**zc3h7bb Zinc finger CCCH-type-containing 7Bb, Danio rerio**

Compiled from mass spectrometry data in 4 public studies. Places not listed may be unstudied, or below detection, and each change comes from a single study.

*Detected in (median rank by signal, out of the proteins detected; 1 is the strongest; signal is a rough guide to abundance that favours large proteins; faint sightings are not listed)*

• PAC2 cells | #700 of 6400 (1 study)
• embryo | #1400 of 3800 (1 study)
• endothelial cells | #1200 of 2000 (1 study)
• liver | #2800 of 5200 (1 study)